Glucan endo-1,3-beta-D-glucosidase (ZEAMMB73_Zm00001d013635) in Zea mays

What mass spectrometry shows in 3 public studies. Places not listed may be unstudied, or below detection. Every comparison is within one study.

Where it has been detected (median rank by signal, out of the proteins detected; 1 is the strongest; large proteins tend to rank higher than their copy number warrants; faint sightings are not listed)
leaf: rank 1100 of 1700 (1 study)

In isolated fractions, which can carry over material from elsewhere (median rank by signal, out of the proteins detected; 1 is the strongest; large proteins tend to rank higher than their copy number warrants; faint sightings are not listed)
root apoplast, apoplastic fluid: rank 330 of 1200 (1 study)

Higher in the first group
drought (10 days) vs well-watered, in inbred B73 — RuBisCO-depleted leaf extracts of maize inbred B73 — 2.3× (n=3)